## Endophilin-A1 (sh3gl2a) in Danio rerio

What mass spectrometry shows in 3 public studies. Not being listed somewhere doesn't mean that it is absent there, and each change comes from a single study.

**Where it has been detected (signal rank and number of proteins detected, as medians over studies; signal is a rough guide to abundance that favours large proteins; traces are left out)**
  telencephalon: rank 120 of 700 (1 study)
  tectum and habenula: rank 160 of 720 (1 study)
  medulla oblongata: rank 150 of 580 (1 study)
  eye: rank 420 of 2700 (1 study)
  embryo: rank 1800 of 3800 (1 study)

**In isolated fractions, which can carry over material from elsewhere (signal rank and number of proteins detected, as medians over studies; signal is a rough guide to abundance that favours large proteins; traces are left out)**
  retina photoreceptors, outer segments: rank 280 of 1000 (1 study)